PA2575, Nitroreductase domain-containing protein, Pseudomonas aeruginosa

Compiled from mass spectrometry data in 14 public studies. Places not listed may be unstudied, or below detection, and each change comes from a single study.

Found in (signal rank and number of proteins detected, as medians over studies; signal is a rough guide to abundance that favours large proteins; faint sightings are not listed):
cultured cells — #220 of 2800 (11 studies, middle half 150 to 380)
cultured cells (Pseudomonas aeruginosa with Pseudomonas phage WCHPA-P1) — #530 of 3400 (1 study)
intracellular in epithelial cells (Pseudomonas aeruginosa with Homo sapiens) — #800 of 4200 (1 study)
cultured cells (Pseudomonas aeruginosa with Pseudomonas phage phiKZ) — #690 of 3000 (2 studies, 680 to 700)

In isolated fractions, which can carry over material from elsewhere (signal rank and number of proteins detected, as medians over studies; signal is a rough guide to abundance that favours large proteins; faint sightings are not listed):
cultured cells, soluble fraction — #250 of 2200 (1 study)

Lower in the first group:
Pseudomonas aeruginosa clinical isolate LESB58 grown in cation-adjusted Mueller-Hinton broth; carbenicillin (4 h) vs untreated 4 h control: 1.9-fold (n=4)